SEMA4G (Sema domain-containing protein) in Gallus gallus

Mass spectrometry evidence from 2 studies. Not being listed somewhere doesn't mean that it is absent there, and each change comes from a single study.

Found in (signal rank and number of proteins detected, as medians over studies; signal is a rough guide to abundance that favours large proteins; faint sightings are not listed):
liver; #2600 of 5300 (1 study)

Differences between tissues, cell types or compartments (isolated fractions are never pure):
Gallus gallus embryo cells | migrasomes (collagen) vs cell body | 3-fold higher (n=3)
Gallus gallus embryo cells | migrasomes (trypsin) vs cell body | 2.7-fold higher (n=2)